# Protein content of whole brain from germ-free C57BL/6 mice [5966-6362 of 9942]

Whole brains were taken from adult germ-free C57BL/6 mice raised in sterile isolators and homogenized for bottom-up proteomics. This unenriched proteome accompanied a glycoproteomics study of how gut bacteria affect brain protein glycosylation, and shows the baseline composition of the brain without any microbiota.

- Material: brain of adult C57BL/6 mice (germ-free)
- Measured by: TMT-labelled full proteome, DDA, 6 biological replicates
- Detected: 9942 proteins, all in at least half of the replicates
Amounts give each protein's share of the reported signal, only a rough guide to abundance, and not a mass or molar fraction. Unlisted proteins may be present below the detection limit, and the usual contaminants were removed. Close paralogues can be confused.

Tmem106b (Transmembrane protein 106B): 11 ppm; Rxrb (Retinoic acid receptor RXR-beta): 11 ppm; Raver1 (Ribonucleoprotein PTB-binding 1): 11 ppm; Khnyn (Protein KHNYN): 11 ppm; Ttc33 (Tetratricopeptide repeat protein 33): 11 ppm; Carmil3 (Capping protein, Arp2/3 and myosin-I linker protein 3): 11 ppm; Mphosph8 (M-phase phosphoprotein 8): 11 ppm; Nacc1 (Nucleus accumbens-associated protein 1): 11 ppm; Ift88 (Intraflagellar transport protein 88 homolog): 10 ppm; Nfib (Nuclear factor 1 B-type): 10 ppm; Mrtfa (Myocardin-related transcription factor A): 10 ppm; Rnf150 (RING finger protein 150): 10 ppm; Zc3h6 (Zinc finger CCCH domain-containing protein 6): 10 ppm; Rfx1 (MHC class II regulatory factor RFX1): 10 ppm; Ldlr (Low-density lipoprotein receptor): 10 ppm; Vma22 (Vacuolar ATPase assembly protein VMA22): 10 ppm; IntS13 (Integrator complex subunit 13): 10 ppm; Miga2 (Mitoguardin 2): 10 ppm; Polr2g (DNA-directed RNA polymerase II subunit RPB7): 10 ppm; Tut4 (Terminal uridylyltransferase 4): 10 ppm; Atp5mj (ATP synthase F(0) complex subunit j, mitochondrial): 10 ppm; Max (Protein max): 10 ppm; Dmap1 (DNA methyltransferase 1-associated protein 1): 10 ppm; Lsm12 (Protein LSM12): 10 ppm; Ppil4 (Peptidyl-prolyl cis-trans isomerase-like 4): 10 ppm; Atp7a (Copper-transporting ATPase 1): 10 ppm; Impa2 (Inositol monophosphatase 2): 10 ppm; Dda1 (DET1- and DDB1-associated protein 1): 10 ppm; Coa3 (Cytochrome c oxidase assembly factor 3 homolog, mitochondrial): 10 ppm; Rrm1 (Ribonucleoside-diphosphate reductase large subunit): 10 ppm.
Dock2 (Dedicator of cytokinesis protein 2): 10 ppm; Cdk9 (Cyclin-dependent kinase 9): 10 ppm; Ric3 (Protein RIC-3): 10 ppm; Dpf1 (Zinc finger protein neuro-d4): 10 ppm; Nabp2 (SOSS complex subunit B1): 10 ppm; Klhl5 (Kelch-like 5): 10 ppm; Avp (Vasopressin-neurophysin 2-copeptin): 10 ppm; Cbx6 (Chromobox protein homolog 6): 10 ppm; Smc5 (Structural maintenance of chromosomes protein 5): 10 ppm; Slc35g2 (Solute carrier family 35 member G2): 10 ppm; Pde9a (High affinity cGMP-specific 3',5'-cyclic phosphodiesterase 9A): 10 ppm; Fuom (Fucose mutarotase): 10 ppm; Rab2b (Ras-related protein Rab-2B): 10 ppm; Cox17 (Cytochrome c oxidase copper chaperone): 10 ppm; Lyrm1 (LYR motif-containing protein 1): 10 ppm; Plaat3 (Phospholipase A and acyltransferase 3): 10 ppm; Ranbp10 (Ran-binding protein 10): 10 ppm; Adam9 (Disintegrin and metalloproteinase domain-containing protein 9): 10 ppm; Txlng (Gamma-taxilin): 10 ppm; Man1a2 (Mannosyl-oligosaccharide 1,2-alpha-mannosidase IB): 10 ppm; Pltp (Phospholipid transfer protein): 10 ppm; Adck5 (Uncharacterized aarF domain-containing protein kinase 5): 10 ppm; Fgd1 (FYVE, RhoGEF and PH domain-containing protein 1): 10 ppm; Vps13b (Intermembrane lipid transfer protein VPS13B): 10 ppm; Hrh1 (Histamine H1 receptor): 10 ppm; Pcbp3 (Poly(rC)-binding protein 3): 10 ppm; Igdcc4 (Immunoglobulin superfamily DCC subclass member 4): 10 ppm; Znf771 (Zinc finger protein 771): 10 ppm; Zeb2 (Zinc finger E-box-binding homeobox 2): 10 ppm; Kcnip2 (A-type potassium channel modulatory protein KCNIP2): 10 ppm.
Spock1 (Testican-1): 10 ppm; St3gal5 (Lactosylceramide alpha-2,3-sialyltransferase): 10 ppm; Lrrc73 (Gm88 protein): 10 ppm; Nosip (Nitric oxide synthase-interacting protein): 10 ppm; Atg4c (Cysteine protease ATG4C): 10 ppm; Rtn2 (Reticulon-2): 10 ppm; Rnf25 (E3 ubiquitin-protein ligase RNF25): 10 ppm; Itpk1 (Inositol-tetrakisphosphate 1-kinase): 10 ppm; Farp2 (FERM, ARHGEF and pleckstrin domain-containing protein 2): 10 ppm; Dkk3 (Dickkopf-related protein 3): 10 ppm; Tesc (Calcineurin B homologous protein 3): 10 ppm; Ldhc (L-lactate dehydrogenase C chain): 10 ppm; Pomgnt2 (Protein O-linked-mannose beta-1,4-N-acetylglucosaminyltransferase 2): 10 ppm; Rims3 (Regulating synaptic membrane exocytosis protein 3): 10 ppm; Nras (GTPase NRas): 10 ppm; Zdhhc2 (Palmitoyltransferase ZDHHC2): 10 ppm; Pih1d1 (PIH1 domain-containing protein 1): 10 ppm; Mettl16 (RNA N(6)-adenosine-methyltransferase METTL16): 10 ppm; Yod1 (Ubiquitin thioesterase OTU1): 10 ppm; Sf3b5 (Splicing factor 3B subunit 5): 10 ppm; Triap1 (TP53-regulated inhibitor of apoptosis 1): 10 ppm; Mettl14 (N(6)-adenosine-methyltransferase non-catalytic subunit METTL14): 10 ppm; Ercc2 (General transcription and DNA repair factor IIH helicase subunit XPD): 10 ppm; Tfb1m (Dimethyladenosine transferase 1, mitochondrial): 10 ppm; Cnn2 (Calponin-2): 10 ppm; Telo2 (Telomere length regulation protein TEL2 homolog): 10 ppm; Pwp1 (Periodic tryptophan protein 1 homolog): 10 ppm; Timp2 (Metalloproteinase inhibitor 2): 10 ppm; Hscb (Iron-sulfur cluster co-chaperone protein HscB): 10 ppm; Polr2h (DNA-directed RNA polymerases I, II, and III subunit RPABC3): 10 ppm.
Rhbdf1 (Inactive rhomboid protein 1): 10 ppm; Celf3 (CUGBP Elav-like family member 3): 10 ppm; Secisbp2l (Selenocysteine insertion sequence-binding protein 2-like): 10 ppm; Pcbd2 (Pterin-4-alpha-carbinolamine dehydratase 2): 10 ppm; Dtd2 (D-aminoacyl-tRNA deacylase 2): 10 ppm; Myl4 (Myosin light chain 4): 10 ppm; Papss2 (Bifunctional 3'-phosphoadenosine 5'-phosphosulfate synthase 2): 10 ppm; Exosc6 (Exosome complex component MTR3): 10 ppm; Amz2 (Archaemetzincin-2): 10 ppm; Gabpb1 (GA-binding protein subunit beta-1): 10 ppm; Brd7 (Bromodomain-containing protein 7): 10 ppm; Gps2 (G protein pathway suppressor 2): 10 ppm; Niban1 (Protein Niban 1): 10 ppm; Pnpla7 (Patatin-like phospholipase domain-containing protein 7): 10 ppm; Trim25 (E3 ubiquitin/ISG15 ligase TRIM25): 10 ppm; Cnpy4 (Protein canopy homolog 4): 10 ppm; Sod3 (Extracellular superoxide dismutase [Cu-Zn]): 10 ppm; Rexo1 (RNA exonuclease 1 homolog): 10 ppm; Ppfibp2 (Liprin-beta-2): 10 ppm; Synj2 (Synaptojanin-2): 10 ppm; Khdc4 (KH homology domain-containing protein 4): 9.9 ppm; Fxn (Frataxin, mitochondrial): 9.9 ppm; Sec61a1 (Protein transport protein Sec61 subunit alpha isoform 1): 9.9 ppm; Slu7 (Pre-mRNA-splicing factor SLU7): 9.9 ppm; Tubg2 (Tubulin gamma-2 chain): 9.9 ppm; Entpd1 (Ectonucleoside triphosphate diphosphohydrolase 1): 9.9 ppm; Fbxl18 (F-box and leucine-rich repeat protein 18): 9.9 ppm; Crppa (D-ribitol-5-phosphate cytidylyltransferase): 9.9 ppm; Virma (Protein virilizer homolog): 9.9 ppm; Ankrd40 (Ankyrin repeat domain-containing protein 40): 9.9 ppm.
Rchy1 (RING finger and CHY zinc finger domain-containing protein 1): 9.9 ppm; Rpf2 (Ribosome production factor 2 homolog): 9.9 ppm; Cfb (Complement factor B): 9.9 ppm; Slc25a32 (Solute carrier family 25 member 32): 9.8 ppm; Mapk7 (Mitogen-activated protein kinase 7): 9.8 ppm; Stac2 (SH3 and cysteine-rich domain-containing protein 2): 9.8 ppm; Renbp (N-acylglucosamine 2-epimerase): 9.8 ppm; Dscaml1 (Cell adhesion molecule DSCAML1): 9.8 ppm; Ssbp2 (Single-stranded DNA-binding protein 2): 9.8 ppm; Tyw5 (tRNA wybutosine-synthesizing protein 5): 9.8 ppm; Vma12 (Vacuolar ATPase assembly protein VMA12): 9.8 ppm; Xk (Endoplasmic reticulum membrane adapter protein XK): 9.8 ppm; Lrp4 (Low-density lipoprotein receptor-related protein 4): 9.8 ppm; Dpagt1 (UDP-N-acetylglucosamine--dolichyl-phosphate N-acetylglucosaminephosphotransferase): 9.8 ppm; Ssh3 (Protein phosphatase Slingshot homolog 3): 9.8 ppm; Gpc6 (Glypican-6): 9.8 ppm; Atg13 (Autophagy-related protein 13): 9.8 ppm; Mettl7a1 (Methyltransferase-like 7A1): 9.8 ppm; Ppp1r18 (Phostensin): 9.8 ppm; Sytl5 (Synaptotagmin-like protein 5): 9.8 ppm; Mtrf1l (Peptide chain release factor 1-like, mitochondrial): 9.8 ppm; Zc3hc1 (Zinc finger C3HC-type protein 1): 9.8 ppm; Znf428 (Zinc finger protein 428): 9.8 ppm; Tmem108 (Transmembrane protein 108): 9.8 ppm; Vps37a (Vacuolar protein sorting-associated protein 37A): 9.8 ppm; Mcm3ap (Germinal-center associated nuclear protein): 9.8 ppm; Siae (Sialate O-acetylesterase): 9.8 ppm; Sde2 (Splicing regulator SDE2): 9.7 ppm; Zfx (Zinc finger X-chromosomal protein): 9.7 ppm; Akt1s1 (Proline-rich AKT1 substrate 1): 9.7 ppm.
Dph7 (Diphthine methyltransferase): 9.7 ppm; Zmym3 (Zinc finger MYM-type protein 3): 9.7 ppm; Cpsf3 (Cleavage and polyadenylation specificity factor subunit 3): 9.7 ppm; Ddx39a (ATP-dependent RNA helicase DDX39A): 9.7 ppm; Ppfibp1 (Liprin-beta-1): 9.7 ppm; Rrm2b (Ribonucleoside-diphosphate reductase subunit M2 B): 9.7 ppm; Tmem259 (Membralin): 9.7 ppm; Slc18a3 (Vesicular acetylcholine transporter): 9.7 ppm; Rragd (Ras-related GTP-binding protein D): 9.7 ppm; Hspb8 (Heat shock protein beta-8): 9.7 ppm; Nob1 (RNA-binding protein NOB1): 9.7 ppm; Gnl2 (Nucleolar GTP-binding protein 2): 9.7 ppm; Sgsh (Heparan N-sulfatase): 9.7 ppm; Rnd2 (Rho-related GTP-binding protein RhoN): 9.7 ppm; Kcnj4 (Inward rectifier potassium channel 4): 9.7 ppm; Mtres1 (Mitochondrial transcription rescue factor 1): 9.7 ppm; Prox1 (Prospero homeobox protein 1): 9.7 ppm; Lzts2 (Leucine zipper putative tumor suppressor 2): 9.7 ppm; Rsbn1 (Lysine-specific demethylase 9): 9.7 ppm; Cacna1i (Voltage-dependent T-type calcium channel subunit alpha): 9.7 ppm; Rcsd1 (CapZ-interacting protein): 9.7 ppm; Cope (Coatomer subunit epsilon): 9.7 ppm; Zfyve27 (Protrudin): 9.7 ppm; Ap4b1 (AP-4 complex subunit beta-1): 9.7 ppm; Fam32a (Protein FAM32A): 9.7 ppm; Shh (Sonic hedgehog protein): 9.6 ppm; Bod1 (Biorientation of chromosomes in cell division protein 1): 9.6 ppm; Emc4 (ER membrane protein complex subunit 4): 9.6 ppm; Smad3 (Mothers against decapentaplegic homolog 3): 9.6 ppm; Pde11a (Dual 3',5'-cyclic-AMP and -GMP phosphodiesterase 11A): 9.6 ppm.
Mrto4 (mRNA turnover protein 4 homolog): 9.6 ppm; Aff4 (AF4/FMR2 family member 4): 9.6 ppm; Cemip2 (Cell surface hyaluronidase): 9.6 ppm; Elac1 (Zinc phosphodiesterase ELAC protein 1): 9.6 ppm; Klhdc7a (Kelch domain-containing protein 7A): 9.6 ppm; Stx2 (Syntaxin-2): 9.6 ppm; Gorasp1 (Golgi reassembly-stacking protein 1): 9.6 ppm; Gabra5 (Gamma-aminobutyric acid receptor subunit alpha-5): 9.6 ppm; Ttll7 (Tubulin polyglutamylase TTLL7): 9.6 ppm; Cerk (Ceramide kinase): 9.6 ppm; Zdbf2 (DBF4-type zinc finger-containing protein 2 homolog): 9.6 ppm; Tmem87a (Transmembrane protein 87A): 9.6 ppm; Adgra1 (Adhesion G protein-coupled receptor A1): 9.6 ppm; Rps6kb1 (Ribosomal protein S6 kinase beta-1): 9.6 ppm; Plat (Tissue-type plasminogen activator): 9.6 ppm; Ctdspl2 (CTD small phosphatase-like protein 2): 9.6 ppm; Plppr2 (Phospholipid phosphatase-related protein type 2): 9.5 ppm; Adam15 (Disintegrin and metalloproteinase domain-containing protein 15): 9.5 ppm; Cdh23 (Cadherin-23): 9.5 ppm; Mtm1 (Myotubularin): 9.5 ppm; Ube2j1 (Ubiquitin-conjugating enzyme E2 J1): 9.5 ppm; Actn3 (Alpha-actinin-3): 9.5 ppm; Sez6 (Seizure protein 6): 9.5 ppm; Rexo4 (RNA exonuclease 4): 9.5 ppm; Pdp2 ([Pyruvate dehydrogenase [acetyl-transferring]]-phosphatase 2, mitochondrial): 9.5 ppm; Cacfd1 (Calcium channel flower homolog): 9.5 ppm; Thoc6 (THO complex subunit 6 homolog): 9.5 ppm; Nlgn1 (Neuroligin-1): 9.5 ppm; Atxn3 (Ataxin-3): 9.5 ppm; Slc22a4 (Solute carrier family 22 member 4): 9.5 ppm.
Grin3a (Glutamate receptor ionotropic, NMDA 3A): 9.5 ppm; Agt (Angiotensinogen): 9.5 ppm; Phlda3 (Pleckstrin homology-like domain family A member 3): 9.5 ppm; Q8K039 (Uncharacterized protein KIAA1143 homolog): 9.5 ppm; Large1 (Xylosyl- and glucuronyltransferase LARGE1): 9.5 ppm; Tubal3 (Tubulin alpha chain-like 3): 9.5 ppm; Man1c1 (alpha-1,2-Mannosidase): 9.5 ppm; Abcg1 (ATP-binding cassette sub-family G member 1): 9.5 ppm; Tm7sf2 (Delta(14)-sterol reductase TM7SF2): 9.5 ppm; Thra (Thyroid hormone receptor alpha): 9.5 ppm; Pan3 (PAN2-PAN3 deadenylation complex subunit Pan3): 9.5 ppm; Tmem230 (Transmembrane protein 230): 9.4 ppm; Cnga2 (Cyclic nucleotide-gated channel alpha-2): 9.4 ppm; Q6PIU9 (Uncharacterized protein FLJ45252 homolog): 9.4 ppm; Map2k3 (Dual specificity mitogen-activated protein kinase kinase 3): 9.4 ppm; Cfd (Complement factor D): 9.4 ppm; Yif1b (Protein YIF1B): 9.4 ppm; Fbxl2 (F-box/LRR-repeat protein 2): 9.4 ppm; Rpusd2 (Pseudouridylate synthase RPUSD2): 9.4 ppm; Rfx3 (Transcription factor RFX3): 9.4 ppm; Grb14 (Growth factor receptor-bound protein 14): 9.4 ppm; Asah2 (Neutral ceramidase): 9.4 ppm; Rims4 (Regulating synaptic membrane exocytosis protein 4): 9.3 ppm; Megf10 (Multiple epidermal growth factor-like domains protein 10): 9.3 ppm; Commd6 (COMM domain-containing protein 6): 9.3 ppm; Fibcd1 (Fibrinogen C domain-containing protein 1): 9.3 ppm; Peli1 (E3 ubiquitin-protein ligase pellino homolog 1): 9.3 ppm; Kcnj11 (ATP-sensitive inward rectifier potassium channel 11): 9.3 ppm; Hddc2 (5'-deoxynucleotidase HDDC2): 9.3 ppm; Ttc21b (Tetratricopeptide repeat protein 21B): 9.3 ppm.
Sun2 (SUN domain-containing protein 2): 9.3 ppm; Spry2 (Protein sprouty homolog 2): 9.3 ppm; Mvb12b (Multivesicular body subunit 12B): 9.3 ppm; Adcyap1r1 (Pituitary adenylate cyclase-activating polypeptide type I receptor): 9.3 ppm; Atp1a4 (Sodium/potassium-transporting ATPase subunit alpha-4): 9.3 ppm; Trmt5 (tRNA (guanine(37)-N(1))-methyltransferase): 9.3 ppm; Orm1 (Alpha-1-acid glycoprotein 1): 9.3 ppm; Slc7a4 (Cationic amino acid transporter 4): 9.3 ppm; Lrfn3 (Leucine-rich repeat and fibronectin type-III domain-containing protein 3): 9.3 ppm; Rabif (Guanine nucleotide exchange factor MSS4): 9.3 ppm; Sptlc2 (Serine palmitoyltransferase 2): 9.3 ppm; Myo9b (Unconventional myosin-IXb): 9.3 ppm; Dysf (Dysferlin): 9.3 ppm; Swi5 (DNA repair protein SWI5 homolog): 9.2 ppm; Rint1 (RAD50-interacting protein 1): 9.2 ppm; Plekha2 (Pleckstrin homology domain-containing family A member 2): 9.2 ppm; Cstpp1 (Centriolar satellite-associated tubulin polyglutamylase complex regulator 1): 9.2 ppm; Adora1 (Adenosine receptor A1): 9.2 ppm; Kirrel2 (Kin of IRRE-like protein 2): 9.2 ppm; Ube2e3 (Ubiquitin-conjugating enzyme E2 E3): 9.2 ppm; Ppp2r2b (Serine/threonine-protein phosphatase 2A 55 kDa regulatory subunit B beta isoform): 9.2 ppm; Med24 (Mediator of RNA polymerase II transcription subunit 24): 9.2 ppm; Cdc26 (Anaphase-promoting complex subunit CDC26): 9.2 ppm; Exph5 (Exophilin-5): 9.2 ppm; Ptdss2 (Phosphatidylserine synthase 2): 9.2 ppm; Myo16 (Unconventional myosin-XVI): 9.2 ppm; Eif4e2 (Eukaryotic translation initiation factor 4E type 2): 9.2 ppm; Mre11 (Double-strand break repair protein MRE11): 9.2 ppm; Brd8 (Bromodomain-containing protein 8): 9.2 ppm; Dicer1 (Endoribonuclease Dicer): 9.2 ppm.
Rcan3 (Calcipressin-3): 9.2 ppm; Wdr36 (WD repeat domain 36): 9.2 ppm; Mef2d (Myocyte-specific enhancer factor 2D): 9.2 ppm; Zfand5 (AN1-type zinc finger protein 5): 9.2 ppm; Fbxl4 (F-box/LRR-repeat protein 4): 9.1 ppm; Lias (Lipoyl synthase, mitochondrial): 9.1 ppm; Med6 (Mediator of RNA polymerase II transcription subunit 6): 9.1 ppm; Znf787 (Zinc finger protein 787): 9.1 ppm; Fam76a (Protein FAM76A): 9.1 ppm; Cox20 (Cytochrome c oxidase assembly protein COX20, mitochondrial): 9.1 ppm; Ergic2 (Endoplasmic reticulum-Golgi intermediate compartment protein 2): 9.1 ppm; Ndc1 (Nucleoporin NDC1): 9.1 ppm; Sox5 (Transcription factor SOX-5): 9.1 ppm; Selenof (Selenoprotein F): 9.1 ppm; Mfsd10 (Major facilitator superfamily domain-containing protein 10): 9.1 ppm; Ptp4a1 (Protein tyrosine phosphatase type IVA 1): 9.1 ppm; Arid4a (AT-rich interactive domain-containing protein 4A): 9.1 ppm; Sc5d (Lathosterol oxidase): 9.1 ppm; Slitrk4 (SLIT and NTRK-like protein 4): 9.1 ppm; Fads2 (Acyl-CoA 6-desaturase): 9.1 ppm; Unc13b (Protein unc-13 homolog B): 9.1 ppm; Brap (BRCA1-associated protein): 9.1 ppm; Kmt2d (Histone-lysine N-methyltransferase 2D): 9.1 ppm; Gng11 (Guanine nucleotide-binding protein G(I)/G(S)/G(O) subunit gamma-11): 9.1 ppm; Dpp4 (Dipeptidyl peptidase 4): 9.1 ppm; Spg21 (Maspardin): 9.1 ppm; Extl2 (Exostosin-like 2): 9 ppm; Rbm45 (RNA-binding protein 45): 9 ppm; Faim2 (Protein lifeguard 2): 9 ppm; Nfya (Nuclear transcription factor Y subunit alpha): 9 ppm.
Ccn2 (CCN family member 2): 9 ppm; Crabp1 (Cellular retinoic acid-binding protein 1): 9 ppm; Gbp9 (Guanylate-binding protein 9): 9 ppm; Tia1 (Cytotoxic granule associated RNA binding protein TIA1): 9 ppm; Klkb1 (Plasma kallikrein): 9 ppm; Cox16 (Cytochrome c oxidase assembly protein COX16 homolog, mitochondrial): 9 ppm; Gng13 (Guanine nucleotide-binding protein G(I)/G(S)/G(O) subunit gamma-13): 9 ppm; Surf4 (Surfeit locus protein 4): 9 ppm; Yap1 (Transcriptional coactivator YAP1): 9 ppm; Saraf (Store-operated calcium entry-associated regulatory factor): 9 ppm; Rfx5 (DNA-binding protein Rfx5): 9 ppm; Ube2d1 (Ubiquitin-conjugating enzyme E2 D1): 8.9 ppm; Prkd1 (Serine/threonine-protein kinase D1): 8.9 ppm; Utp4 (U3 small nucleolar RNA-associated protein 4 homolog): 8.9 ppm; Dipk1a (Divergent protein kinase domain 1A): 8.9 ppm; Tmem70 (Transmembrane protein 70, mitochondrial): 8.9 ppm; Morc2a (ATPase MORC2A): 8.9 ppm; Fam20b (Glycosaminoglycan xylosylkinase): 8.9 ppm; Dnajc24 (DnaJ homolog subfamily C member 24): 8.9 ppm; Vangl2 (Vang-like protein 2): 8.9 ppm; Mrpl55 (Large ribosomal subunit protein mL55): 8.9 ppm; Irs1 (Insulin receptor substrate 1): 8.9 ppm; Polr3b (DNA-directed RNA polymerase III subunit RPC2): 8.9 ppm; Foxo1 (Forkhead box protein O1): 8.9 ppm; Retreg3 (Reticulophagy regulator 3): 8.9 ppm; Tpgs2 (Tubulin polyglutamylase complex subunit 2): 8.9 ppm; Ppil3 (Peptidyl-prolyl cis-trans isomerase-like 3): 8.9 ppm; Dmac2 (Distal membrane-arm assembly complex protein 2): 8.9 ppm; Rnf181 (E3 ubiquitin-protein ligase RNF181): 8.9 ppm; Baalc (Brain and acute leukemia cytoplasmic protein): 8.9 ppm.
Slc4a5 (Electrogenic sodium bicarbonate cotransporter 4): 8.9 ppm; Fstl1 (Follistatin-related protein 1): 8.9 ppm; Dynlrb1 (Dynein light chain roadblock-type 1): 8.9 ppm; Jpt2 (Jupiter microtubule associated homolog 2): 8.9 ppm; Phf21a (PHD finger protein 21A): 8.9 ppm; Ngb (Neuroglobin): 8.9 ppm; Plekhf2 (Pleckstrin homology domain-containing family F member 2): 8.9 ppm; Nectin3 (Nectin-3): 8.9 ppm; Sox2 (Transcription factor SOX-2): 8.8 ppm; Mblac1 (Metallo-beta-lactamase domain-containing protein 1): 8.8 ppm; Rcan2 (Calcipressin-2): 8.8 ppm; Nbr1 (Next to BRCA1 gene 1 protein): 8.8 ppm; Rnf7 (RING-box protein 2): 8.8 ppm; Mrps12 (Small ribosomal subunit protein uS12m): 8.8 ppm; Mlf1 (Myeloid leukemia factor 1): 8.8 ppm; Lifr (Leukemia inhibitory factor receptor): 8.8 ppm; Cdc34 (Ubiquitin-conjugating enzyme E2 R1): 8.8 ppm; Micall2 (MICAL-like protein 2): 8.8 ppm; Dcaf13 (DDB1- and CUL4-associated factor 13): 8.8 ppm; Smyd3 (Histone-lysine N-methyltransferase SMYD3): 8.8 ppm; Prpf39 (Pre-mRNA-processing factor 39): 8.8 ppm; Rfc2 (Replication factor C subunit 2): 8.8 ppm; Triobp (TRIO and F-actin-binding protein): 8.8 ppm; Vamp4 (Vesicle-associated membrane protein 4): 8.8 ppm; Urgcp (Up-regulator of cell proliferation): 8.8 ppm; Lamtor3 (Ragulator complex protein LAMTOR3): 8.8 ppm; Fam151b (Protein FAM151B): 8.8 ppm; Slc6a8 (Sodium- and chloride-dependent creatine transporter 1): 8.8 ppm; Ddx25 (ATP-dependent RNA helicase DDX25): 8.8 ppm; Cdh4 (Cadherin-4): 8.8 ppm.
Slc17a5 (Sialin): 8.8 ppm; Crocc2 (Ciliary rootlet coiled-coil protein 2): 8.8 ppm; Kpna2 (Importin subunit alpha-1): 8.8 ppm; Enpp5 (Ectonucleotide pyrophosphatase/phosphodiesterase family member 5): 8.8 ppm; Igsf11 (Immunoglobulin superfamily member 11): 8.8 ppm; Selenos (Selenoprotein S): 8.8 ppm; Grin2c (Glutamate receptor ionotropic, NMDA 2C): 8.7 ppm; Hmgcll1 (3-hydroxy-3-methylglutaryl-CoA lyase, cytoplasmic): 8.7 ppm; Flt1 (Vascular endothelial growth factor receptor 1): 8.7 ppm; Deptor (DEP domain-containing mTOR-interacting protein): 8.7 ppm; Mrps28 (Small ribosomal subunit protein bS1m): 8.7 ppm; Ap3m1 (AP-3 complex subunit mu-1): 8.7 ppm; Ehmt1 (Histone-lysine N-methyltransferase EHMT1): 8.7 ppm; Fam241b (Protein FAM241B): 8.7 ppm; Ssu72 (RNA polymerase II subunit A C-terminal domain phosphatase SSU72): 8.7 ppm; Tmem38b (Trimeric intracellular cation channel type B): 8.7 ppm; Trmu (Mitochondrial tRNA-specific 2-thiouridylase 1): 8.7 ppm; Pes1 (Pescadillo homolog): 8.7 ppm; Parl (Presenilin-associated rhomboid-like protein, mitochondrial): 8.7 ppm; P2rx4 (P2X purinoceptor 4): 8.6 ppm; Thbs4 (Thrombospondin-4): 8.6 ppm; Ube2d3 (Ubiquitin-conjugating enzyme E2 D3): 8.6 ppm; Dph5 (Diphthine methyl ester synthase): 8.6 ppm; Zbtb38 (CtBP-interacting BTB zinc finger protein): 8.6 ppm; Cpq (Carboxypeptidase Q): 8.6 ppm; Pak1ip1 (p21-activated protein kinase-interacting protein 1): 8.6 ppm; Olfml3 (Olfactomedin-like protein 3): 8.6 ppm; Atn1 (Atrophin-1): 8.6 ppm; Ppp2r1b (Serine/threonine-protein phosphatase 2A 65 kDa regulatory subunit A beta isoform): 8.6 ppm; Semg1 (Semenogelin 1): 8.6 ppm.
Ints2 (Integrator complex subunit 2): 8.6 ppm; Paat (ATPase PAAT): 8.6 ppm; Prelp (Prolargin): 8.6 ppm; Ramac (RNA guanine-N7 methyltransferase activating subunit): 8.6 ppm; Phc3 (Polyhomeotic-like protein 3): 8.6 ppm; Q9D937 (Uncharacterized protein C11orf98 homolog): 8.6 ppm; Cldnd1 (Claudin domain-containing protein 1): 8.5 ppm.